## Eno2, Gamma-enolase, Rattus norvegicus [P07323]

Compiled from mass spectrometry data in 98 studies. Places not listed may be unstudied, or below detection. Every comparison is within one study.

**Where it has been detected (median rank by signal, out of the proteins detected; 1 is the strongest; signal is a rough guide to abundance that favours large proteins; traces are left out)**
- spinal dorsal horn [rank 10 of 1700 (1 study)]
- frontal cortex [rank 45 of 5800 (2 studies, 41 to 49)]
- neocortex [rank 35 of 3300 (1 study)]
- medial amygdala [rank 47 of 4500 (1 study)]
- hippocampus [rank 48 of 4000 (11 studies, middle half 36 to 75)]
- PC12 cells [rank 51 of 3600 (3 studies, 34 to 390)]
- spinal cord [rank 70 of 5500 (4 studies, 24 to 90)]
- visual cortex [rank 46 of 1900 (1 study)]
- trigeminal ganglion [rank 84 of 4800 (1 study)]
- brain [rank 69 of 3200 (9 studies, middle half 49 to 73)]
- cerebral cortex [rank 77 of 3900 (1 study)]
- retina [rank 30 of 520 (2 studies, 28 to 32)]
- neurointermediate lobe of pituitary [rank 150 of 7400 (2 studies, 140 to 160)]
- nucleus accumbens [rank 140 of 5900 (2 studies, 82 to 190)]
- cultured neuronal cells [rank 180 of 6300 (1 study)]
- cortical neurons [rank 160 of 3300 (2 studies, 96 to 230)]
- lateral septum [rank 240 of 3800 (1 study)]
- ependymal cells [rank 140 of 1100 (1 study)]
- cerebellum molecular layer [rank 290 of 5100 (1 study)]
- NR8383 cells [rank 250 of 3700 (2 studies, 110 to 400)]
- gastrocnemius muscle [rank 86 of 400 (1 study)]
- cerebellar white matter [rank 300 of 4900 (1 study)]
- INS-1 cells [rank 350 of 5000 (1 study)]
- muscle [rank 190 of 1400 (1 study)]
- cochlea [rank 290 of 2000 (1 study)]
- INS-1E cells [rank 600 of 6300 (2 studies, 12 to 1200)]
- cardiomyocyte-neuron co-culture [rank 460 of 2500 (1 study)]
- C6 cells [rank 330 of 1100 (2 studies, 76 to 580)]
- cardiomyocytes [rank 650 of 3500 (4 studies, 330 to 1500)]
- NR8383 macrophages [rank 430 of 1300 (1 study)]
- medial prefrontal cortex [rank 800 of 4500 (1 study)]
- bone marrow mesenchymal stromal cells [rank 1100 of 7300 (1 study)]
- skeletal muscle [rank 800 of 3400 (1 study)]
- cerebrospinal fluid [rank 400 of 730 (2 studies, 260 to 550)]
- left atrium [rank 1100 of 5600 (1 study)]
- astrocytes [rank 730 of 2200 (2 studies, 300 to 1200)]
- testis [rank 1100 of 4200 (2 studies, 110 to 2100)]
- cardiac fibroblasts [rank 920 of 2800 (1 study)]
- right atrium [rank 1300 of 5700 (1 study)]
- liver [rank 1000 of 2600 (4 studies, 210 to 1500)]
- heart left ventricle [rank 1300 of 3400 (3 studies, 1200 to 1900)]
- heart [rank 1500 of 4200 (9 studies, middle half 1100 to 2500)]
- colon [rank 1000 of 1800 (1 study)]
- right ventricle [rank 1800 of 5300 (1 study)]
- INS-1 832/13 cells [rank 1400 of 3200 (1 study)]
- atrial cardiomyocytes [rank 1700 of 4400 (1 study)]
- left ventricle [rank 1900 of 5400 (1 study)]
- heart ventricle [rank 1300 of 2100 (1 study)]
- kidney [rank 2500 of 6200 (4 studies, 560 to 4300)]
- RCS cells [rank 1800 of 3400 (1 study)]
- oligodendrocyte precursor cells [rank 1900 of 3400 (1 study)]
- primitive heart tube [rank 3200 of 7100 (1 study)]
- thymus [rank 2400 of 3800 (1 study)]
- lung [rank 3400 of 7600 (2 studies, 2000 to 4800)]

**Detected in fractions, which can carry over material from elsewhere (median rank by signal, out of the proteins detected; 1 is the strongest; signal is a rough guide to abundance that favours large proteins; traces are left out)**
- prefrontal cortex, synaptosol [rank 12 of 850 (1 study)]
- INS-1E cells, cytoplasm [rank 42 of 6800 (1 study)]
- prefrontal cortex, cytosol [rank 18 of 1200 (2 studies, 18 to 19)]
- prefrontal cortex, non-synaptic mitochondria [rank 17 of 960 (1 study)]
- striatum, membranes [rank 38 of 2400 (1 study)]
- frontal cortex, synaptosomes [rank 86 of 6700 (1 study)]
- prefrontal cortex, synaptosomes [rank 81 of 1800 (1 study)]
- hippocampus, synaptoneurosomes [rank 150 of 3800 (1 study)]
- cultured neurons, membranes [rank 120 of 2300 (1 study)]
- hippocampus, synaptosomes [rank 120 of 2100 (1 study)]
- cultured neuronal cells, culture medium [rank 160 of 2900 (1 study)]
- PC12 cells, culture medium [rank 140 of 1600 (2 studies, 120 to 170)]
- NR8383 cells, culture medium [rank 100 of 450 (1 study)]
- NR8383 macrophages, culture medium [rank 120 of 540 (1 study)]
- INS-1E cells, nucleus [rank 1200 of 9300 (1 study)]

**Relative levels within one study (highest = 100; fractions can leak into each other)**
- brain 100, testis 1, lung 1
- skeletal muscle 100, kidney 55, testis 29, lung 27
- fractions of INS-1E cells: whole 100, cytoplasm 83, nucleus 2, membranes 1

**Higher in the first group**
- 3 days of differentiation vs undifferentiated myoblasts, in membrane-enriched fraction of rat L6 myoblast cell line differentiated into myotubes: 2.1x (n=3)
- 7-day myotubes vs undifferentiated myoblasts, in membrane-enriched fraction of rat L6 myoblast cell line differentiated into myotubes: 5.1x (n=3)
- 6 days of differentiation vs undifferentiated, in primary oligodendrocyte precursor cells from neonatal rat cortex, differentiated in culture: 3.5x (n=2)

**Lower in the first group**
- Tbx18 transduction vs GFP transduction, in neonatal rat ventricular myocytes in culture: 2x (n=5)

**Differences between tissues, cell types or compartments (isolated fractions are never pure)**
- synaptic vesicle fraction vs synaptosome fraction, in Rattus norvegicus brain: 29x lower (n=3)
- brain vs liver, in Rattus norvegicus: quantified only in brain (n=3)
- C6 glioma cells vs astrocytes, in Rattus norvegicus: 3.8x higher (n=11)
- cardiac fibroblasts vs cardiomyocytes, in Rattus norvegicus: 1.5x lower (n=3)
- cytoplasm vs total lysate, in Rattus norvegicus INS-1E cells: 1.5x lower (n=3)
- membrane fraction vs total lysate, in Rattus norvegicus INS-1E cells: 140x lower (n=3)
- nucleus vs total lysate, in Rattus norvegicus INS-1E cells: 48x lower (n=3)
- left atrium vs left ventricle, in heart tissue of rats: 2.3x higher (n=3)
- liver vs brain, in Rattus norvegicus: quantified only in brain (n=8, technical repeats)
- lung vs kidney, in Rattus norvegicus: 2.2x lower (n=4)
- leg muscle vs kidney, in Rattus norvegicus: 1.8x higher (n=4)
- testis vs kidney, in Rattus norvegicus: 1.7x lower (n=4)